**ILR1 – IAA-amino acid hydrolase ILR1, Arabidopsis thaliana [P54968]**

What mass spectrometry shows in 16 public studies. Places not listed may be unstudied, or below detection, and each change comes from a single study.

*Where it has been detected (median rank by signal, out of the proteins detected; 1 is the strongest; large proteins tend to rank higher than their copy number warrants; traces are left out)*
* seed | #2600 of 7800 (1 study)
* cell suspension culture | #2100 of 4800 (1 study)
* leaf epidermis | #2100 of 3700 (1 study)
* cultured cells | #2600 of 5100 (2 studies, 2100 to 3000)
* root | #3600 of 7600 (3 studies, 2200 to 4100)
* seedling | #3300 of 6100 (3 studies, 2700 to 4400)
* shoot | #3500 of 6100 (2 studies, 3000 to 4000)
* whole plant | #4500 of 8500 (2 studies, 2900 to 6200)

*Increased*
* seeds of Arabidopsis thaliana accession Cvi-0 vs seeds of Arabidopsis thaliana accession Col-0; Cvi-0 vs Col-0, imbibed seeds, monosomal fraction: 2.7× (n=3)
* seedlings of Arabidopsis thaliana Col-0; 150 mM NaCl for 2 days vs untreated, in Col-0: 6.7× (n=3)
* Arabidopsis thaliana Col-0 plants; nitrogen starvation vs control with nitrogen: 2.7× (n=4)
* Arabidopsis thaliana plants; carbon starvation vs control with carbon, in atg5 knockout: 2× (n=4)
* Arabidopsis thaliana plants; nitrogen starvation vs control with nitrogen, in atg5 knockout: 1.8× (n=4)
* Arabidopsis thaliana plants; nitrogen starvation vs control with nitrogen, in atg7 knockout: 1.6× (n=4)
* Arabidopsis thaliana plants; nitrogen starvation vs control with nitrogen, in atg8 nine-gene mutant: 2× (n=4)

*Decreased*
* whole seedlings of Arabidopsis thaliana Col-0 grown 3 days in the dark; 72 h white light vs 0 h (etiolated): 4.8× (n=3)
* whole seedlings of Arabidopsis thaliana Col-0 grown 3 days in the dark; 96 h white light vs 0 h (etiolated): 8.1× (n=3)